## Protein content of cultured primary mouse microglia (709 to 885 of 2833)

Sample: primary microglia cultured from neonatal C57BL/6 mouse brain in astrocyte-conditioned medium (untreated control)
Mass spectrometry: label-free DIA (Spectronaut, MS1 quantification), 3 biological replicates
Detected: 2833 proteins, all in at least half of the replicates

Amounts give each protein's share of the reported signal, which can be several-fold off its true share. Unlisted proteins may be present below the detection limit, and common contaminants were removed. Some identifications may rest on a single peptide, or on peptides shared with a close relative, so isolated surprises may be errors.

| Rank | Symbol | Description | Abundance (%) | Seen in |
| --- | --- | --- | --- | --- |
| 709 | Otub1 | Ubiquitin thioesterase OTUB1 | 0.027 | 3/3 |
| 710 | Inpp5d | Phosphatidylinositol 3,4,5-trisphosphate 5-phosphatase 1 | 0.027 | 3/3 |
| 711 | Ppp2cb/Ppp2ca | Serine/threonine-protein phosphatase 2A catalytic subunit beta isoform | 0.027 | 3/3 |
| 712 | Ddx3x | ATP-dependent RNA helicase DDX3X | 0.027 | 3/3 |
| 713 | Trap1 | Heat shock protein 75 kDa, mitochondrial | 0.027 | 3/3 |
| 714 | Nhlrc3 | NHL repeat-containing protein 3 | 0.027 | 3/3 |
| 715 | Epdr1 | Mammalian ependymin-related protein 1 | 0.027 | 3/3 |
| 716 | Rpl14 | Large ribosomal subunit protein eL14 | 0.027 | 3/3 |
| 717 | Mthfd1 | C-1-tetrahydrofolate synthase, cytoplasmic | 0.026 | 3/3 |
| 718 | Ptges2 | Prostaglandin E synthase 2 | 0.026 | 3/3 |
| 719 | Ube2i | SUMO-conjugating enzyme UBC9 | 0.026 | 3/3 |
| 720 | Pycard | Apoptosis-associated speck-like protein containing a CARD | 0.026 | 3/3 |
| 721 | Cox6b1 | Cytochrome c oxidase subunit 6B1 | 0.026 | 3/3 |
| 722 | Rpl18a | Large ribosomal subunit protein eL20 | 0.026 | 3/3 |
| 723 | Hmgb1 | High mobility group protein B1 | 0.026 | 3/3 |
| 724 | Dhcr7 | 7-dehydrocholesterol reductase | 0.026 | 3/3 |
| 725 | Cnn3 | Calponin-3 | 0.026 | 3/3 |
| 726 | Vars1 | Valine--tRNA ligase | 0.026 | 3/3 |
| 727 | Armc10 | Armadillo repeat-containing protein 10 | 0.026 | 3/3 |
| 728 | Daglb | Diacylglycerol lipase-beta | 0.026 | 3/3 |
| 729 | Gatm | Glycine amidinotransferase, mitochondrial | 0.026 | 3/3 |
| 730 | Hprt1 | Hypoxanthine-guanine phosphoribosyltransferase | 0.026 | 3/3 |
| 731 | Gsta4 | Glutathione S-transferase A4 | 0.026 | 3/3 |
| 732 | FRRS1 | Ferric-chelate reductase 1 | 0.026 | 3/3 |
| 733 | Rab1b | Ras-related protein Rab-1B | 0.026 | 3/3 |
| 734 | Vapa | Vesicle-associated membrane protein-associated protein A | 0.026 | 3/3 |
| 735 | Rab4b | Ras-related protein Rab-4B | 0.026 | 3/3 |
| 736 | Sptbn1 | Spectrin beta chain, non-erythrocytic 1 | 0.026 | 3/3 |
| 737 | Ap3d1 | AP-3 complex subunit delta-1 | 0.025 | 3/3 |
| 738 | Pea15 | Astrocytic phosphoprotein PEA-15 | 0.025 | 3/3 |
| 739 | Ndufa9 | NADH dehydrogenase [ubiquinone] 1 alpha subcomplex subunit 9, mitochondrial | 0.025 | 3/3 |
| 740 | Hars1 | Histidine--tRNA ligase, cytoplasmic | 0.025 | 3/3 |
| 741 | Ndufb3 | NADH dehydrogenase [ubiquinone] 1 beta subcomplex subunit 3 | 0.025 | 3/3 |
| 742 | Acad9 | Complex I assembly factor ACAD9, mitochondrial | 0.025 | 3/3 |
| 743 | Lnpep | Leucyl-cystinyl aminopeptidase | 0.025 | 3/3 |
| 744 | Ncf2 | Neutrophil cytosol factor 2 | 0.025 | 3/3 |
| 745 | Sts | Steryl-sulfatase | 0.025 | 3/3 |
| 746 | Pafah1b1 | Platelet-activating factor acetylhydrolase IB subunit beta | 0.025 | 3/3 |
| 747 | Sec13 | Protein SEC13 homolog | 0.025 | 3/3 |
| 748 | Psmb3 | Proteasome subunit beta type-3 | 0.025 | 3/3 |
| 749 | Agpat1 | 1-acyl-sn-glycerol-3-phosphate acyltransferase alpha | 0.025 | 3/3 |
| 750 | Lpcat3 | Lysophospholipid acyltransferase 5 | 0.025 | 3/3 |
| 751 | Rpl26 | Large ribosomal subunit protein uL24 | 0.025 | 3/3 |
| 752 | Eif3l | Eukaryotic translation initiation factor 3 subunit L | 0.025 | 3/3 |
| 753 | Ddx17 | Probable ATP-dependent RNA helicase DDX17 | 0.025 | 3/3 |
| 754 | Lypla1 | Acyl-protein thioesterase 1 | 0.025 | 3/3 |
| 755 | Rpl30 | Large ribosomal subunit protein eL30 | 0.025 | 3/3 |
| 756 | Pon2 | Serum paraoxonase/arylesterase 2 | 0.025 | 3/3 |
| 757 | Gpd2 | Glycerol-3-phosphate dehydrogenase, mitochondrial | 0.025 | 3/3 |
| 758 | Vps25 | Vacuolar protein-sorting-associated protein 25 | 0.025 | 3/3 |
| 759 | Lamtor1 | Ragulator complex protein LAMTOR1 | 0.025 | 3/3 |
| 760 | Pfkl | ATP-dependent 6-phosphofructokinase, liver type | 0.025 | 3/3 |
| 761 | Ociad1 | OCIA domain-containing protein 1 | 0.025 | 3/3 |
| 762 | Lamtor2 | Ragulator complex protein LAMTOR2 | 0.025 | 3/3 |
| 763 | Cd84 | SLAM family member 5 | 0.024 | 3/3 |
| 764 | Slc25a12 | Electrogenic aspartate/glutamate antiporter SLC25A12, mitochondrial | 0.024 | 3/3 |
| 765 | H3-5/H3c1/H3c2/… | Histone H3.3C | 0.024 | 3/3 |
| 766 | Ndufs7 | NADH dehydrogenase [ubiquinone] iron-sulfur protein 7, mitochondrial | 0.024 | 3/3 |
| 767 | Itgb1 | Integrin beta-1 | 0.024 | 3/3 |
| 768 | Snx1 | Sorting nexin-1 | 0.024 | 3/3 |
| 769 | Clic4 | Chloride intracellular channel protein 4 | 0.024 | 3/3 |
| 770 | Sec61b | Protein transport protein Sec61 subunit beta | 0.024 | 3/3 |
| 771 | Aldh3a2 | Aldehyde dehydrogenase family 3 member A2 | 0.024 | 3/3 |
| 772 | Ivd | Isovaleryl-CoA dehydrogenase, mitochondrial | 0.024 | 3/3 |
| 773 | Snx5 | Sorting nexin-5 | 0.024 | 3/3 |
| 774 | Dpm1 | Dolichol-phosphate mannosyltransferase subunit 1 | 0.024 | 3/3 |
| 775 | Nucb1 | Nucleobindin-1 | 0.024 | 3/3 |
| 776 | Capn2 | Calpain-2 catalytic subunit | 0.024 | 3/3 |
| 777 | Uqcrfs1 | Cytochrome b-c1 complex subunit Rieske, mitochondrial | 0.024 | 3/3 |
| 778 | Dnpep | Aspartyl aminopeptidase | 0.024 | 3/3 |
| 779 | Rtcb | RNA-splicing ligase RtcB homolog | 0.024 | 3/3 |
| 780 | Eif5a | Eukaryotic translation initiation factor 5A-1 | 0.024 | 3/3 |
| 781 | Emc1 | ER membrane protein complex subunit 1 | 0.024 | 3/3 |
| 782 | Aars1 | Alanine--tRNA ligase, cytoplasmic | 0.024 | 3/3 |
| 783 | Clta | Clathrin light chain A | 0.024 | 3/3 |
| 784 | Rab35 | Ras-related protein Rab-35 | 0.023 | 3/3 |
| 785 | Dock2 | Dedicator of cytokinesis protein 2 | 0.023 | 3/3 |
| 786 | Set | Protein SET | 0.023 | 3/3 |
| 787 | Eif3c | Eukaryotic translation initiation factor 3 subunit C | 0.023 | 3/3 |
| 788 | Blmh | Bleomycin hydrolase | 0.023 | 3/3 |
| 789 | Acaa1a | 3-ketoacyl-CoA thiolase A, peroxisomal | 0.023 | 3/3 |
| 790 | Stard3nl | STARD3 N-terminal-like protein | 0.023 | 3/3 |
| 791 | Capns1 | Calpain small subunit 1 | 0.023 | 3/3 |
| 792 | Khsrp | Far upstream element-binding protein 2 | 0.023 | 3/3 |
| 793 | Elob | Elongin-B | 0.023 | 3/3 |
| 794 | Ergic1 | Endoplasmic reticulum-Golgi intermediate compartment protein 1 | 0.023 | 3/3 |
| 795 | Pmpca | Mitochondrial-processing peptidase subunit alpha | 0.023 | 3/3 |
| 796 | Clcn7 | H(+)/Cl(-) exchange transporter 7 | 0.023 | 3/3 |
| 797 | Arsk | Arylsulfatase K | 0.023 | 3/3 |
| 798 | Psat1 | Phosphoserine aminotransferase | 0.023 | 3/3 |
| 799 | Spcs2 | Signal peptidase complex subunit 2 | 0.023 | 3/3 |
| 800 | Tra2b | Transformer-2 protein homolog beta | 0.023 | 3/3 |
| 801 | Psmd7 | 26S proteasome non-ATPase regulatory subunit 7 | 0.023 | 3/3 |
| 802 | Hnrnpm | Heterogeneous nuclear ribonucleoprotein M | 0.023 | 3/3 |
| 803 | Rab8b | Ras-related protein Rab-8B | 0.023 | 3/3 |
| 804 | Arl6ip5 | PRA1 family protein 3 | 0.023 | 3/3 |
| 805 | Tmem175 | Endosomal/lysosomal proton channel TMEM175 | 0.023 | 3/3 |
| 806 | Gmfb | Glia maturation factor beta | 0.023 | 3/3 |
| 807 | Acadsb | Short/branched chain specific acyl-CoA dehydrogenase, mitochondrial | 0.023 | 3/3 |
| 808 | Dync1li1 | Cytoplasmic dynein 1 light intermediate chain 1 | 0.023 | 3/3 |
| 809 | H2-K1 | H-2 class I histocompatibility antigen, K-B alpha chain | 0.023 | 3/3 |
| 810 | Tmem192 | Transmembrane protein 192 | 0.023 | 3/3 |
| 811 | Hsdl1 | Inactive hydroxysteroid dehydrogenase-like protein 1 | 0.023 | 3/3 |
| 812 | Ahcyl1 | S-adenosylhomocysteine hydrolase-like protein 1 | 0.023 | 3/3 |
| 813 | Unc93b1 | Protein unc-93 homolog B1 | 0.023 | 3/3 |
| 814 | Sdcbp | Syntenin-1 | 0.023 | 3/3 |
| 815 | Pdcd6ip | Programmed cell death 6-interacting protein | 0.023 | 3/3 |
| 816 | Eif2s3y | Eukaryotic translation initiation factor 2 subunit 3, Y-linked | 0.023 | 3/3 |
| 817 | Rras | Ras-related protein R-Ras | 0.022 | 3/3 |
| 818 | Atad3a | ATPase family AAA domain-containing protein 3A | 0.022 | 3/3 |
| 819 | Usp14 | Ubiquitin carboxyl-terminal hydrolase 14 | 0.022 | 3/3 |
| 820 | Hnrnpl | Heterogeneous nuclear ribonucleoprotein L | 0.022 | 3/3 |
| 821 | Opa1 | Dynamin-like GTPase OPA1, mitochondrial | 0.022 | 3/3 |
| 822 | Pcbp1 | Poly(rC)-binding protein 1 | 0.022 | 3/3 |
| 823 | Glb1l | Beta-galactosidase-1-like protein | 0.022 | 3/3 |
| 824 | Fcgr2 | Low affinity immunoglobulin gamma Fc region receptor II | 0.022 | 3/3 |
| 825 | Stx4 | Syntaxin-4 | 0.022 | 3/3 |
| 826 | Lrpprc | Leucine-rich PPR motif-containing protein, mitochondrial | 0.022 | 3/3 |
| 827 | Commd2 | COMM domain-containing protein 2 | 0.022 | 3/3 |
| 828 | Psmd12 | 26S proteasome non-ATPase regulatory subunit 12 | 0.022 | 3/3 |
| 829 | U2af2 | Splicing factor U2AF 65 kDa subunit | 0.022 | 3/3 |
| 830 | Praf2 | PRA1 family protein 2 | 0.022 | 3/3 |
| 831 | Sypl1 | Synaptophysin-like protein 1 | 0.022 | 3/3 |
| 832 | Flnb | Filamin-B | 0.022 | 3/3 |
| 833 | Uqcrq | Cytochrome b-c1 complex subunit 8 | 0.022 | 3/3 |
| 834 | Slc38a7 | Sodium-coupled neutral amino acid transporter 7 | 0.022 | 3/3 |
| 835 | Aldh1b1 | Aldehyde dehydrogenase X, mitochondrial | 0.022 | 3/3 |
| 836 | Ssbp1 | Single-stranded DNA-binding protein, mitochondrial | 0.022 | 3/3 |
| 837 | Slc25a18 | Mitochondrial glutamate carrier 2 | 0.022 | 3/3 |
| 838 | Eif2s2 | Eukaryotic translation initiation factor 2 subunit 2 | 0.022 | 3/3 |
| 839 | Eif4g1 | Eukaryotic translation initiation factor 4 gamma 1 | 0.022 | 3/3 |
| 840 | Ech1 | Delta(3,5)-Delta(2,4)-dienoyl-CoA isomerase, mitochondrial | 0.022 | 3/3 |
| 841 | Ezr | Ezrin | 0.022 | 3/3 |
| 842 | Apmap | Adipocyte plasma membrane-associated protein | 0.022 | 3/3 |
| 843 | Dnaja3 | DnaJ homolog subfamily A member 3, mitochondrial | 0.022 | 3/3 |
| 844 | Plin2 | Perilipin-2 | 0.022 | 3/3 |
| 845 | H1-1 | Histone H1.1 | 0.022 | 3/3 |
| 846 | Chd4 | Chromodomain-helicase-DNA-binding protein 4 | 0.022 | 3/3 |
| 847 | Ehd1 | EH domain-containing protein 1 | 0.022 | 3/3 |
| 848 | Eif6 | Eukaryotic translation initiation factor 6 | 0.022 | 3/3 |
| 849 | Fubp1 | Far upstream element-binding protein 1 | 0.022 | 3/3 |
| 850 | Bcap31 | B-cell receptor-associated protein 31 | 0.022 | 3/3 |
| 851 | Plscr3 | Phospholipid scramblase 3 | 0.022 | 3/3 |
| 852 | Atp5mj | ATP synthase F(0) complex subunit j, mitochondrial | 0.022 | 2/3 |
| 853 | Gpm6a | Neuronal membrane glycoprotein M6-a | 0.022 | 3/3 |
| 854 | Dhrs4 | Dehydrogenase/reductase SDR family member 4 | 0.022 | 3/3 |
| 855 | Acsl4 | Long-chain-fatty-acid--CoA ligase 4 | 0.022 | 3/3 |
| 856 | Cers2 | Ceramide synthase 2 | 0.022 | 3/3 |
| 857 | Tnf | Tumor necrosis factor | 0.021 | 3/3 |
| 858 | Sirt2 | NAD-dependent protein deacetylase sirtuin-2 | 0.021 | 3/3 |
| 859 | Ipo5 | Importin-5 | 0.021 | 3/3 |
| 860 | Stx8 | Syntaxin-8 | 0.021 | 3/3 |
| 861 | Rpl23 | Large ribosomal subunit protein uL14 | 0.021 | 3/3 |
| 862 | Vps13c | Intermembrane lipid transfer protein VPS13C | 0.021 | 3/3 |
| 863 | Maoa | Amine oxidase [flavin-containing] A | 0.021 | 3/3 |
| 864 | Basp1 | Brain acid soluble protein 1 | 0.021 | 3/3 |
| 865 | Map1lc3a/Map1lc3b | Microtubule-associated protein 1 light chain 3 alpha | 0.021 | 3/3 |
| 866 | Sqstm1 | Sequestosome-1 | 0.021 | 3/3 |
| 867 | Stt3b | Dolichyl-diphosphooligosaccharide--protein glycosyltransferase subunit STT3B | 0.021 | 3/3 |
| 868 | Farsb | Phenylalanine--tRNA ligase beta subunit | 0.021 | 3/3 |
| 869 | Pgrmc1 | Membrane-associated progesterone receptor component 1 | 0.021 | 3/3 |
| 870 | Sfxn5 | Sideroflexin-5 | 0.021 | 3/3 |
| 871 | Slc31a1 | High affinity copper uptake protein 1 | 0.021 | 3/3 |
| 872 | Idh3g | Isocitrate dehydrogenase [NAD] subunit gamma 1, mitochondrial | 0.021 | 3/3 |
| 873 | Gsr | Glutathione reductase, mitochondrial | 0.021 | 3/3 |
| 874 | C5ar1 | C5a anaphylatoxin chemotactic receptor 1 | 0.021 | 3/3 |
| 875 | Nomo1 | BOS complex subunit NOMO1 | 0.021 | 3/3 |
| 876 | Atp6v1f | V-type proton ATPase subunit F | 0.021 | 3/3 |
| 877 | Mtarc2 | Mitochondrial amidoxime reducing component 2 | 0.021 | 3/3 |
| 878 | Psmc4 | 26S proteasome regulatory subunit 6B | 0.021 | 3/3 |
| 879 | Skp1 | S-phase kinase-associated protein 1 | 0.021 | 3/3 |
| 880 | Nars1 | Asparagine--tRNA ligase, cytoplasmic | 0.021 | 3/3 |
| 881 | Cyba | Cytochrome b-245 light chain | 0.021 | 3/3 |
| 882 | Ddb1 | DNA damage-binding protein 1 | 0.021 | 3/3 |
| 883 | Hnrnpul1 | Heterogeneous nuclear ribonucleoprotein U-like protein 1 | 0.021 | 3/3 |
| 884 | Dguok | Deoxyguanosine kinase, mitochondrial | 0.021 | 3/3 |
| 885 | Qki | KH domain-containing RNA-binding protein QKI | 0.021 | 3/3 |